# BT_2035 Putative ABC transporter ATP-binding protein, Bacteroides thetaiotaomicron

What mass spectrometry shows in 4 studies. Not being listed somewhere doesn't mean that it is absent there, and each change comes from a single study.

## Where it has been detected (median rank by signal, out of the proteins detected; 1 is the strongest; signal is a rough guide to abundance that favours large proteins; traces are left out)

- cultured cells | rank 950 of 1900 (4 studies, 700 to 1000)
- cultured cells (Bacteroides thetaiotaomicron with Agathobacter rectalis) | rank 1100 of 2000 (1 study)

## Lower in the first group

- egg-white protein vs glucose as sole carbon source — Bacteroides thetaiotaomicron VPI-5482 cultures in minimal medium — 1.5-fold (n=3)